Macaca mulatta Extracellular sulfatase (SULF2)

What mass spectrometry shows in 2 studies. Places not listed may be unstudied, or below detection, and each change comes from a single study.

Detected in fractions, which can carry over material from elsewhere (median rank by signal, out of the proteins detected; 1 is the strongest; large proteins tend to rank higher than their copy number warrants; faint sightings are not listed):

  amniotic fluid, depleted of abundant proteins; rank 370 of 1300 (1 study)

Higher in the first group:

  gestation day 110 vs day 85 [albumin-depleted amniotic fluid from pregnant rhesus macaques]: 2.2-fold (n=7)
  gestation day 135 vs day 85 [albumin-depleted amniotic fluid from pregnant rhesus macaques]: 4.9-fold (n=7)
  gestation day 135 vs day 110 [albumin-depleted amniotic fluid from pregnant rhesus macaques]: 1.9-fold (n=7)
  elderly (23-27 years) vs young adult (7-8 years) [aortic arch of female rhesus macaques]: 2.4-fold (n=4)